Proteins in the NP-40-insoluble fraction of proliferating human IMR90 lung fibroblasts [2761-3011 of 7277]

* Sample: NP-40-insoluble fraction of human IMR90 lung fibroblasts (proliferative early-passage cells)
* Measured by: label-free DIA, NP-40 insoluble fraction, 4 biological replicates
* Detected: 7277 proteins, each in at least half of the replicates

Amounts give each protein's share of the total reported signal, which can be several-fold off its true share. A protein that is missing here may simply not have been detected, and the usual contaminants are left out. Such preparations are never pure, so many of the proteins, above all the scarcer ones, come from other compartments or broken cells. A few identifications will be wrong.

PTPRF (Receptor-type tyrosine-protein phosphatase F) [P10586]: 69 ppm, known location: membrane; NUDT19 (Acyl-coenzyme A diphosphatase NUDT19) [A8MXV4]: 69 ppm, known location: peroxisome; TOM1L2 (TOM1-like protein 2) [Q6ZVM7]: 69 ppm; APPL2 (DCC-interacting protein 13-beta) [Q8NEU8]: 68 ppm, known location: early endosome membrane and nucleus; CCT6B (T-complex protein 1 subunit zeta-2) [Q92526]: 68 ppm, known location: cytoplasm; MMGT1 (ER membrane protein complex subunit 5) [Q8N4V1]: 68 ppm, known location: endoplasmic reticulum and Golgi; ABT1 (Activator of basal transcription 1) [Q9ULW3]: 68 ppm, known location: nucleus and nucleolus; MAP2K1 (Dual specificity mitogen-activated protein kinase kinase 1) [Q02750]: 68 ppm, known location: cytoplasm and cytoskeleton; AP4M1 (AP-4 complex subunit mu-1) [O00189]: 68 ppm, known location: Golgi and early endosome; SDF4 (45 kDa calcium-binding protein) [Q9BRK5]: 68 ppm, known location: Golgi and cytoplasm; SLC38A1 (Sodium-coupled neutral amino acid symporter 1) [Q9H2H9]: 68 ppm, known location: cell membrane; FOXRED1 (FAD-dependent oxidoreductase domain-containing protein 1) [Q96CU9]: 68 ppm, known location: mitochondrion; LRSAM1 (E3 ubiquitin-protein ligase LRSAM1) [Q6UWE0]: 68 ppm, known location: cytoplasm; BMPR1A (Bone morphogenetic protein receptor type-1A) [P36894]: 68 ppm, known location: cell membrane and cell surface; GPX3 (Glutathione peroxidase 3) [P22352]: 68 ppm, known location: secreted; RAB22A (Ras-related protein Rab-22A) [Q9UL26]: 68 ppm, known location: endosome membrane and cell membrane; PRR14L (Protein PRR14L) [Q5THK1]: 68 ppm; SLC30A1 (Proton-coupled zinc antiporter SLC30A1) [Q9Y6M5]: 68 ppm, known location: cell membrane and basolateral cell membrane; WASHC5 (WASH complex subunit 5) [Q12768]: 68 ppm, known location: cytoplasm and cytosol; FASTKD5 (FAST kinase domain-containing protein 5, mitochondrial) [Q7L8L6]: 68 ppm, known location: mitochondrion; WIPI2 (WD repeat domain phosphoinositide-interacting protein 2) [Q9Y4P8]: 68 ppm, known location: preautophagosomal structure membrane; GATAD2B (Transcriptional repressor p66-beta) [Q8WXI9]: 68 ppm, known location: nucleus and chromosome; STK11IP (Serine/threonine-protein kinase 11-interacting protein) [Q8N1F8]: 68 ppm, known location: cytoplasm; TRIM16 (Tripartite motif-containing protein 16) [O95361]: 68 ppm, known location: cytoplasm; SLC37A3 (Sugar phosphate exchanger 3) [Q8NCC5]: 68 ppm, known location: endoplasmic reticulum and lysosome.
PLEKHA2 (Pleckstrin homology domain-containing family A member 2) [Q9HB19]: 67 ppm, known location: cytoplasm and cell membrane; KIDINS220 (Kinase D-interacting substrate of 220 kDa) [Q9ULH0]: 67 ppm, known location: membrane and late endosome; NOTCH1 (Neurogenic locus notch homolog protein 1) [P46531]: 67 ppm, known location: cell membrane and late endosome membrane; EFEMP2 (EGF-containing fibulin-like extracellular matrix protein 2) [O95967]: 67 ppm, known location: secreted and extracellular space; CDC45 (Cell division control protein 45 homolog) [O75419]: 67 ppm, known location: nucleus and chromosome; DNAJA3 (DnaJ homolog subfamily A member 3, mitochondrial) [Q96EY1]: 67 ppm, known location: mitochondrion and cytoplasm; NKIRAS1 (NF-kappa-B inhibitor-interacting Ras-like protein 1) [Q9NYS0]: 67 ppm, known location: cytoplasm; TBC1D2 (TBC1 domain family member 2A) [Q9BYX2]: 67 ppm, known location: cytoplasm and cytoplasmic vesicle; CEBPZ (CCAAT/enhancer-binding protein zeta) [Q03701]: 67 ppm, known location: nucleus; CHD1L (Chromodomain-helicase-DNA-binding protein 1-like) [Q86WJ1]: 67 ppm, known location: nucleus and chromosome; BET1 (BET1 homolog) [O15155]: 67 ppm, known location: endoplasmic reticulum and Golgi; ZFYVE27 (Protrudin) [Q5T4F4]: 67 ppm, known location: recycling endosome membrane and endoplasmic reticulum; MAPRE1 (Microtubule-associated protein RP/EB family member 1) [Q15691]: 67 ppm, known location: cytoplasm and cytoskeleton; ATRN (Attractin) [O75882]: 67 ppm, known location: cell membrane and secreted; SRD5A3 (Polyprenal reductase) [Q9H8P0]: 67 ppm, known location: endoplasmic reticulum; INTS3 (Integrator complex subunit 3) [Q68E01]: 67 ppm, known location: nucleus and cytoplasm; IDI1 (Isopentenyl-diphosphate Delta-isomerase 1) [Q13907]: 67 ppm, known location: peroxisome; FOCAD (Focadhesin) [Q5VW36]: 67 ppm, known location: cell junction and focal adhesion; MCAT (Malonyl-CoA-acyl carrier protein transacylase, mitochondrial) [Q8IVS2]: 67 ppm, known location: mitochondrion; USP48 (Ubiquitin carboxyl-terminal hydrolase 48) [Q86UV5]: 67 ppm, known location: cytoplasm and nucleus; SLC27A4 (Long-chain fatty acid transport protein 4) [Q6P1M0]: 67 ppm, known location: endoplasmic reticulum; STX6 (Syntaxin-6) [O43752]: 67 ppm, known location: Golgi and recycling endosome membrane; MFAP1 (Microfibrillar-associated protein 1) [P55081]: 67 ppm, known location: nucleus; METAP1 (Methionine aminopeptidase 1) [P53582]: 67 ppm, known location: cytoplasm; GPD2 (Glycerol-3-phosphate dehydrogenase, mitochondrial) [P43304]: 67 ppm, known location: mitochondrion.
SELENOS (Selenoprotein S) [Q9BQE4]: 67 ppm, known location: endoplasmic reticulum and cytoplasm; IFITM3 (Interferon induced transmembrane protein 3) [E9PS44]: 66 ppm; SMARCD2 (SWI/SNF-related matrix-associated actin-dependent regulator of chromatin subfamily D member 2) [Q92925]: 66 ppm, known location: nucleus; NDRG3 (Protein NDRG3) [Q9UGV2]: 66 ppm; COA3 (Cytochrome c oxidase assembly factor 3 homolog, mitochondrial) [Q9Y2R0]: 66 ppm, known location: mitochondrion; ACP2 (Lysosomal acid phosphatase) [P11117]: 66 ppm, known location: lysosome; PARS2 (Probable proline--tRNA ligase, mitochondrial) [Q7L3T8]: 66 ppm, known location: mitochondrion; NGDN (Neuroguidin) [Q8NEJ9]: 66 ppm, known location: nucleus and nucleolus; UGGT2 (UDP-glucose:glycoprotein glucosyltransferase 2) [Q9NYU1]: 66 ppm, known location: endoplasmic reticulum; SLC7A5 (Large neutral amino acids transporter small subunit 1) [Q01650]: 66 ppm, known location: apical cell membrane and cell membrane; RNGTT (mRNA-capping enzyme) [O60942]: 66 ppm, known location: nucleus; SCAF4 (SR-related and CTD-associated factor 4) [O95104]: 66 ppm, known location: nucleus; STRBP (Spermatid perinuclear RNA-binding protein) [Q96SI9]: 66 ppm, known location: cytoplasm; KAT14 (Cysteine-rich protein 2-binding protein) [Q9H8E8]: 66 ppm, found in 3 of 4, known location: nucleus and cytoplasm; NDUFB6 (NADH dehydrogenase [ubiquinone] 1 beta subcomplex subunit 6) [O95139]: 66 ppm, known location: mitochondrion; SMAP1 (Stromal membrane-associated protein 1) [Q8IYB5]: 66 ppm, known location: cell membrane; GNPTG (N-acetylglucosamine-1-phosphotransferase subunit gamma) [Q9UJJ9]: 66 ppm, found in 3 of 4, known location: secreted and Golgi; MRM3 (rRNA methyltransferase 3, mitochondrial) [Q9HC36]: 66 ppm, known location: mitochondrion; PLEKHO2 (Pleckstrin homology domain-containing family O member 2) [Q8TD55]: 66 ppm; NUDCD1 (NudC domain-containing protein 1) [Q96RS6]: 66 ppm, known location: cytoplasm and nucleus; ALDH6A1 (Methylmalonate-semialdehyde/malonate-semialdehyde dehydrogenase [acylating], mitochondrial) [Q02252]: 66 ppm, known location: mitochondrion; CDH2 (Cadherin-2) [P19022]: 66 ppm, known location: cell membrane and sarcolemma; VPS52 (Vacuolar protein sorting-associated protein 52 homolog) [Q8N1B4]: 66 ppm, known location: Golgi and endosome membrane; PPP2R1B (Serine/threonine-protein phosphatase 2A 65 kDa regulatory subunit A beta isoform) [P30154]: 66 ppm; XYLT2 (Xylosyltransferase 2) [Q9H1B5]: 66 ppm, known location: Golgi and secreted.
DNASE1L1 (Deoxyribonuclease-1-like 1) [P49184]: 65 ppm, known location: endoplasmic reticulum; DCUN1D5 (DCN1-like protein 5) [Q9BTE7]: 65 ppm, known location: nucleus and cytoplasm; ZNF512 (Zinc finger protein 512) [Q96ME7]: 65 ppm, known location: nucleus; RANBP6 (Ran-binding protein 6) [O60518]: 65 ppm, known location: cytoplasm and nucleus; HSPE1 (10 kDa heat shock protein, mitochondrial) [P61604]: 65 ppm, known location: mitochondrion; MRPL32 (Large ribosomal subunit protein bL32m) [Q9BYC8]: 65 ppm, found in 3 of 4, known location: mitochondrion; SYNE3 (Nesprin-3) [Q6ZMZ3]: 65 ppm, known location: nucleus and rough endoplasmic reticulum; INTS15 (Integrator complex subunit 15) [Q96N11]: 65 ppm, known location: nucleus and chromosome; ATG5 (Autophagy protein 5) [Q9H1Y0]: 65 ppm, known location: cytoplasm and preautophagosomal structure membrane; PEX12 (Peroxisome assembly protein 12) [O00623]: 65 ppm, found in 3 of 4, known location: peroxisome; LGALS8 (Galectin-8) [O00214]: 65 ppm, known location: cytoplasmic vesicle and cytoplasm; GIT1 (ARF GTPase-activating protein GIT1) [Q9Y2X7]: 65 ppm, known location: cytoplasm and synapse; RGS19 (Regulator of G-protein signaling 19) [P49795]: 65 ppm, known location: membrane; POLD3 (DNA polymerase delta subunit 3) [Q15054]: 65 ppm, known location: cytoplasm and nucleus; TRIM5 (Tripartite motif-containing protein 5) [Q9C035]: 65 ppm, known location: cytoplasm and nucleus; YTHDC1 (YTH domain-containing family protein) [J3QR07]: 65 ppm; ATP6V1D (V-type proton ATPase subunit D) [Q9Y5K8]: 65 ppm, known location: membrane and cytoplasmic vesicle; FAHD1 (Oxaloacetate tautomerase FAHD1, mitochondrial) [Q6P587]: 65 ppm, known location: mitochondrion and cytoplasm; GSPT2 (Eukaryotic peptide chain release factor GTP-binding subunit ERF3B) [Q8IYD1]: 65 ppm, known location: cytoplasm; TNS3 (Tensin-3) [Q68CZ2]: 64 ppm, known location: cell junction and focal adhesion; RPL29 (Large ribosomal subunit protein eL29) [P47914]: 64 ppm, known location: cytoplasm; COMMD8 (COMM domain-containing protein 8) [Q9NX08]: 64 ppm, known location: cytoplasm and nucleus; ARHGEF40 (Rho guanine nucleotide exchange factor 40) [Q8TER5]: 64 ppm, known location: cytoplasm; INPPL1 (Phosphatidylinositol 3,4,5-trisphosphate 5-phosphatase 2) [O15357]: 64 ppm, known location: cytoplasm and cytosol; INTS8 (Integrator complex subunit 8) [Q75QN2]: 64 ppm, known location: nucleus and chromosome.
DHX57 (Putative ATP-dependent RNA helicase DHX57) [Q6P158]: 64 ppm; INTS11 (Integrator complex subunit 11) [Q5TA45]: 64 ppm, known location: nucleus and cytoplasm; MTAP (S-methyl-5'-thioadenosine phosphorylase) [B4DUC8]: 64 ppm; IFT27 (Intraflagellar transport protein 27 homolog) [Q9BW83]: 64 ppm, known location: cell projection and cilium; SLC16A2 (Monocarboxylate transporter 8) [P36021]: 64 ppm, known location: cell membrane and apical cell membrane; ZC3H7A (Zinc finger CCCH domain-containing protein 7A) [Q8IWR0]: 64 ppm, known location: nucleus; HIP1R (Huntingtin-interacting protein 1-related protein) [O75146]: 64 ppm, known location: cytoplasm and perinuclear region; KIF11 (Kinesin-like protein KIF11) [P52732]: 64 ppm, known location: cytoplasm and cytoskeleton; NPEPPS (Puromycin-sensitive aminopeptidase) [P55786]: 64 ppm, known location: cytoplasm and cytosol; WDR11 (WD repeat-containing protein 11) [Q9BZH6]: 64 ppm, known location: cytoplasm and cytoskeleton; SGF29 (SAGA-associated factor 29) [Q96ES7]: 64 ppm, known location: nucleus; FLAD1 (FAD synthase) [Q8NFF5]: 64 ppm, known location: mitochondrion and cytoplasm; COG2 (Conserved oligomeric Golgi complex subunit 2) [Q14746]: 64 ppm, known location: Golgi; SRC (Proto-oncogene tyrosine-protein kinase Src) [P12931]: 64 ppm, known location: cell membrane and mitochondrion; GNPDA1 (Glucosamine-6-phosphate deaminase 1) [P46926]: 64 ppm, known location: cytoplasm; SSH3 (Protein phosphatase Slingshot homolog 3) [Q8TE77]: 64 ppm, known location: cytoplasm and cytoskeleton; LMF2 (Lipase maturation factor 2) [Q9BU23]: 64 ppm, known location: endoplasmic reticulum; NXN (Nucleoredoxin) [Q6DKJ4]: 64 ppm, known location: cytoplasm and cytosol; SNX8 (Sorting nexin-8) [Q9Y5X2]: 64 ppm, known location: early endosome membrane; PLCG1 (1-phosphatidylinositol 4,5-bisphosphate phosphodiesterase gamma-1) [P19174]: 64 ppm, known location: cell projection and lamellipodium; CBX8 (Chromobox protein homolog 8) [Q9HC52]: 64 ppm, known location: nucleus; APCDD1L (Protein APCDD1-like) [Q8NCL9]: 64 ppm, known location: membrane; ERAL1 (GTPase Era, mitochondrial) [O75616]: 64 ppm, known location: mitochondrion; PPP6R1 (Serine/threonine-protein phosphatase 6 regulatory subunit 1) [Q9UPN7]: 64 ppm, known location: cytoplasm; CCDC86 (Coiled-coil domain-containing protein 86) [Q9H6F5]: 64 ppm, known location: nucleus and chromosome.
FYCO1 (FYVE and coiled-coil domain-containing protein 1) [Q9BQS8]: 64 ppm, known location: cytoplasmic vesicle and autophagosome; CWF19L1 (CWF19-like protein 1) [Q69YN2]: 64 ppm; NAPRT (Nicotinate phosphoribosyltransferase) [Q6XQN6]: 63 ppm, known location: cytoplasm and cytosol; CENPA (Histone H3-like centromeric protein A) [P49450]: 63 ppm, known location: nucleus and chromosome; L3HYPDH (Trans-3-hydroxy-L-proline dehydratase) [Q96EM0]: 63 ppm; MAP4 (Microtubule-associated protein) [E7EVA0]: 63 ppm; BMPR2 (Bone morphogenetic protein receptor type-2) [Q13873]: 63 ppm, known location: cell membrane; SLC25A33 (Solute carrier family 25 member 33) [Q9BSK2]: 63 ppm, known location: mitochondrion; MANBAL (Protein MANBAL) [Q9NQG1]: 63 ppm, found in 3 of 4, known location: membrane; PURB (Transcriptional regulator protein Pur-beta) [Q96QR8]: 63 ppm, known location: nucleus; PEX14 (Peroxisomal membrane protein PEX14) [O75381]: 63 ppm, known location: peroxisome; ERBIN (Erbin) [Q96RT1]: 63 ppm, known location: cell junction and hemidesmosome; NOP14 (Nucleolar protein 14) [P78316]: 63 ppm, known location: nucleus and nucleolus; HEXB (Beta-hexosaminidase subunit beta) [P07686]: 63 ppm, known location: lysosome and cytoplasmic vesicle; TOGARAM2 (TOG array regulator of axonemal microtubules protein 2) [Q6ZUX3]: 63 ppm; DHX36 (ATP-dependent DNA/RNA helicase DHX36) [Q9H2U1]: 63 ppm, known location: nucleus and cytoplasm; TMEM200A (Transmembrane protein 200A) [Q86VY9]: 63 ppm, known location: membrane; DNAJC21 (DnaJ homolog subfamily C member 21) [Q5F1R6]: 63 ppm, known location: cytoplasm and nucleus; BANF1 (Barrier-to-autointegration factor) [O75531]: 63 ppm, known location: nucleus and chromosome; MT-CO1 (Cytochrome c oxidase subunit 1) [P00395]: 63 ppm, known location: mitochondrion; FIBP (Acidic fibroblast growth factor intracellular-binding protein) [O43427]: 63 ppm, known location: nucleus and endomembrane system; NAXD (ATP-dependent (S)-NAD(P)H-hydrate dehydratase) [Q8IW45]: 63 ppm, known location: mitochondrion; USP24 (Ubiquitin carboxyl-terminal hydrolase 24) [Q9UPU5]: 62 ppm; CLCN5 (H(+)/Cl(-) exchange transporter 5) [P51795]: 62 ppm, known location: Golgi and endosome membrane; ECHDC1 (Ethylmalonyl-CoA decarboxylase) [Q9NTX5]: 62 ppm, known location: cytoplasm and cytosol.
ANKRD28 (Serine/threonine-protein phosphatase 6 regulatory ankyrin repeat subunit A) [O15084]: 62 ppm, known location: nucleus and nucleoplasm; HUWE1 (E3 ubiquitin-protein ligase HUWE1) [Q7Z6Z7]: 62 ppm, known location: cytoplasm and nucleus; ZCCHC9 (Zinc finger CCHC domain-containing protein 9) [Q8N567]: 62 ppm, known location: nucleus and nucleolus; CA12 (Carbonic anhydrase 12) [O43570]: 62 ppm, known location: membrane and cell membrane; GOLGA2 (Golgin A2) [A0A8J9BZL8]: 62 ppm; GNA12 (Guanine nucleotide-binding protein subunit alpha-12) [Q03113]: 62 ppm, known location: cell membrane and lateral cell membrane; FAM162A (Protein FAM162A) [Q96A26]: 62 ppm, known location: mitochondrion; PHLDA1 (Pleckstrin homology-like domain family A member 1) [Q8WV24]: 62 ppm, known location: cytoplasm and cytoplasmic vesicle; SLC25A16 (Solute carrier family 25 member 16) [P16260]: 62 ppm, known location: mitochondrion; KIFBP (KIF-binding protein) [Q96EK5]: 62 ppm, known location: cytoplasm and cytoskeleton; SP140L (Nuclear body protein SP140-like protein) [Q9H930]: 62 ppm; AGRN (Agrin) [O00468]: 62 ppm, known location: secreted and extracellular space; GPI (Glucose-6-phosphate isomerase) [P06744]: 62 ppm, known location: cytoplasm and secreted; PANK4 (4'-phosphopantetheine phosphatase) [Q9NVE7]: 62 ppm, known location: cytoplasm; TFB2M (Dimethyladenosine transferase 2, mitochondrial) [Q9H5Q4]: 62 ppm, known location: mitochondrion; MFSD1 (Lysosomal dipeptide transporter MFSD1) [Q9H3U5]: 62 ppm, known location: lysosome; UBXN1 (UBX domain-containing protein 1) [Q04323]: 62 ppm, known location: cytoplasm; HSPA12A (Heat shock 70 kDa protein 12A) [O43301]: 62 ppm, known location: cytoplasm and nucleus; DDX28 (Probable ATP-dependent RNA helicase DDX28) [Q9NUL7]: 61 ppm, known location: nucleus and mitochondrion; CKAP2 (Cytoskeleton-associated protein 2) [Q8WWK9]: 61 ppm, known location: cytoplasm and cytoskeleton; TMEM245 (Transmembrane protein 245) [Q9H330]: 61 ppm, known location: membrane; CSTF2T (Cleavage stimulation factor subunit 2 tau variant) [Q9H0L4]: 61 ppm, known location: nucleus; MAU2 (MAU2 chromatid cohesion factor homolog) [Q9Y6X3]: 61 ppm, known location: nucleus and nucleoplasm; UBE2G2 (Ubiquitin-conjugating enzyme E2 G2) [P60604]: 61 ppm, known location: endoplasmic reticulum and lipid droplet; QRICH1 (Transcriptional regulator QRICH1) [Q2TAL8]: 61 ppm, known location: nucleus and cytoplasm.
DPAGT1 (UDP-N-acetylglucosamine--dolichyl-phosphate N-acetylglucosaminephosphotransferase) [Q9H3H5]: 61 ppm, found in 3 of 4, known location: endoplasmic reticulum; SEC16A (Protein transport protein Sec16A) [O15027]: 61 ppm, known location: endoplasmic reticulum and Golgi; BASP1 (Brain acid soluble protein 1) [P80723]: 61 ppm, known location: cell membrane and cell projection; CHP1 (Calcineurin B homologous protein 1) [Q99653]: 61 ppm, known location: nucleus and cytoplasm; SMYD2 (N-lysine methyltransferase SMYD2) [Q9NRG4]: 61 ppm, known location: cytoplasm and cytosol; OVCA2 (Esterase OVCA2) [Q8WZ82]: 61 ppm; PIK3C2A (Phosphatidylinositol 4-phosphate 3-kinase C2 domain-containing subunit alpha) [O00443]: 61 ppm, known location: cell membrane and cytoplasmic vesicle; LRRC8E (Volume-regulated anion channel subunit LRRC8E) [Q6NSJ5]: 61 ppm, known location: cell membrane and endoplasmic reticulum; CTDP1 (RNA polymerase II subunit A C-terminal domain phosphatase) [Q9Y5B0]: 61 ppm, known location: nucleus and cytoplasm; SF3B4 (Splicing factor 3B subunit 4) [Q15427]: 61 ppm, known location: nucleus; NUP54 (Nucleoporin p54) [Q7Z3B4]: 61 ppm, known location: nucleus and nuclear pore complex; TAF2 (Transcription initiation factor TFIID subunit 2) [Q6P1X5]: 61 ppm, known location: nucleus; ERCC2 (General transcription and DNA repair factor IIH helicase subunit XPD) [P18074]: 61 ppm, known location: nucleus and cytoplasm; POLR1A (DNA-directed RNA polymerase I subunit RPA1) [O95602]: 61 ppm, known location: nucleus and nucleolus; KNTC1 (Kinetochore-associated protein 1) [P50748]: 61 ppm, known location: cytoplasm and nucleus; STAT3 (Signal transducer and activator of transcription 3) [P40763]: 61 ppm, known location: cytoplasm and nucleus; ACTR8 (Actin-related protein 8) [Q9H981]: 61 ppm, known location: nucleus and chromosome; WDR13 (WD repeat-containing protein 13) [Q9H1Z4]: 61 ppm, known location: nucleus; LSM4 (U6 snRNA-associated Sm-like protein LSm4) [Q9Y4Z0]: 61 ppm, known location: nucleus; LOXL4 (Lysyl oxidase homolog 4) [Q96JB6]: 61 ppm, known location: secreted and extracellular space; LSM1 (U6 snRNA-associated Sm-like protein LSm1) [O15116]: 61 ppm, known location: cytoplasm and p-body; DHX29 (ATP-dependent RNA helicase DHX29) [Q7Z478]: 61 ppm, known location: cytoplasm; SLC35B1 (Solute carrier family 35 member B1) [P78383]: 61 ppm, known location: endoplasmic reticulum; TRPV2 (Transient receptor potential cation channel subfamily V member 2) [Q9Y5S1]: 61 ppm, known location: cell membrane and cytoplasm; FAHD2A (Oxaloacetate tautomerase FAHD2A, mitochondrial) [Q96GK7]: 61 ppm, known location: mitochondrion.
CCBE1 (Collagen and calcium-binding EGF domain-containing protein 1) [Q6UXH8]: 61 ppm, known location: secreted; NDUFS4 (NADH dehydrogenase [ubiquinone] iron-sulfur protein 4, mitochondrial) [O43181]: 61 ppm, known location: mitochondrion; KIF1C (Kinesin-like protein KIF1C) [O43896]: 60 ppm, known location: cytoplasm and cytoskeleton; SLC26A2 (Sulfate transporter) [P50443]: 60 ppm, known location: cell membrane and apical cell membrane; BRAT1 (Integrator complex assembly factor BRAT1) [Q6PJG6]: 60 ppm, known location: nucleus and cytoplasm; BCKDK (Branched-chain alpha-ketoacid dehydrogenase kinase) [O14874]: 60 ppm, known location: mitochondrion; EPG5 (Ectopic P granules protein 5 homolog) [Q9HCE0]: 60 ppm, known location: cytoplasm and perinuclear region; GAPVD1 (GTPase-activating protein and VPS9 domain-containing protein 1) [Q14C86]: 60 ppm, known location: membrane and endosome; ERCC3 (General transcription and DNA repair factor IIH helicase/translocase subunit XPB) [P19447]: 60 ppm, known location: nucleus; VEZT (Vezatin) [F8W8C2]: 60 ppm; STK35 (Serine/threonine-protein kinase 35) [Q8TDR2]: 60 ppm, known location: nucleus and nucleolus; ZNF326 (DBIRD complex subunit ZNF326) [Q5BKZ1]: 60 ppm, known location: nucleus; UTP14A (U3 small nucleolar RNA-associated protein 14 homolog A) [Q9BVJ6]: 60 ppm, known location: nucleus and nucleolus; TEFM (Transcription elongation factor, mitochondrial) [Q96QE5]: 60 ppm, known location: mitochondrion; SS18 (Protein SSXT) [Q15532]: 60 ppm, found in 3 of 4, known location: nucleus; SDC4 (Syndecan-4) [P31431]: 60 ppm, known location: membrane and secreted; ETV6 (Transcription factor ETV6) [P41212]: 60 ppm, known location: nucleus; FAN1 (Fanconi-associated nuclease 1) [Q9Y2M0]: 60 ppm, known location: nucleus; VIRMA (Protein virilizer homolog) [Q69YN4]: 60 ppm, known location: nucleus and nucleoplasm; CACNA2D1 (Voltage-dependent calcium channel subunit alpha-2/delta-1) [P54289]: 60 ppm, known location: membrane and cell membrane; PKN1 (Serine/threonine-protein kinase N1) [Q16512]: 60 ppm, known location: cytoplasm and nucleus; DHFR (Dihydrofolate reductase) [P00374]: 60 ppm, found in 3 of 4, known location: mitochondrion and cytoplasm; ACOT9 (Acyl-coenzyme A thioesterase 9, mitochondrial) [Q9Y305]: 60 ppm, known location: mitochondrion; MYO10 (Unconventional myosin-X) [Q9HD67]: 60 ppm, known location: cytoplasm and cytosol; CEP97 (Centrosomal protein of 97 kDa) [Q8IW35]: 60 ppm, known location: cytoplasm and cytoskeleton.
SPTLC2 (Serine palmitoyltransferase 2) [O15270]: 60 ppm, known location: endoplasmic reticulum; RAD21 (Double-strand-break repair protein rad21 homolog) [O60216]: 59 ppm, known location: nucleus and chromosome; MCAM (Cell surface glycoprotein MUC18) [P43121]: 59 ppm, known location: membrane; STK39 (non-specific serine/threonine protein kinase) [A0A8V8TKT5]: 59 ppm; REPS1 (RalBP1-associated Eps domain-containing protein 1) [Q96D71]: 59 ppm, known location: membrane and clathrin-coated pit; ACO2 (Aconitate hydratase, mitochondrial) [Q99798]: 59 ppm, known location: mitochondrion; AKR1A1 (Aldo-keto reductase family 1 member A1) [P14550]: 59 ppm, known location: cytoplasm and cytosol; ANAPC2 (Anaphase-promoting complex subunit 2) [Q9UJX6]: 59 ppm; ABR (Active breakpoint cluster region-related protein) [Q12979]: 59 ppm, known location: cell projection and dendritic spine; DUSP3 (Dual specificity protein phosphatase 3) [P51452]: 59 ppm, known location: nucleus and cytoplasm; STK3 (Serine/threonine-protein kinase 3) [Q13188]: 59 ppm, known location: cytoplasm and nucleus; GTPBP1 (GTP-binding protein 1) [O00178]: 59 ppm, known location: cytoplasm; TFCP2 (Alpha-globin transcription factor CP2) [Q12800]: 59 ppm, known location: nucleus; ZNF598 (E3 ubiquitin-protein ligase ZNF598) [Q86UK7]: 59 ppm, known location: cytoplasm and cytosol; SCYL2 (SCY1-like protein 2) [Q6P3W7]: 59 ppm, known location: cytoplasmic vesicle and clathrin-coated vesicle; RELCH (RAB11-binding protein RELCH) [Q9P260]: 59 ppm, known location: recycling endosome and Golgi; FITM2 (Acyl-coenzyme A diphosphatase FITM2) [Q8N6M3]: 59 ppm, known location: endoplasmic reticulum; PUM2 (Pumilio homolog 2) [Q8TB72]: 59 ppm, known location: cytoplasm and cytoplasmic granule; HOXB5 (Homeobox protein Hox-B5) [P09067]: 59 ppm, known location: nucleus; CTCF (Transcriptional repressor CTCF) [P49711]: 59 ppm, known location: nucleus and nucleoplasm; HDAC1 (Histone deacetylase 1) [Q13547]: 59 ppm, known location: nucleus; SWAP70 (Switch-associated protein 70) [Q9UH65]: 59 ppm, known location: cytoplasm and cell membrane; RCC1L (RCC1-like G exchanging factor-like protein) [Q96I51]: 59 ppm, known location: mitochondrion; PSME2 (Proteasome activator complex subunit 2) [Q9UL46]: 59 ppm; CSTF3 (Cleavage stimulation factor subunit 3) [Q12996]: 59 ppm, known location: nucleus.
OGDH (2-oxoglutarate dehydrogenase complex component E1) [Q02218]: 59 ppm, known location: mitochondrion and nucleus.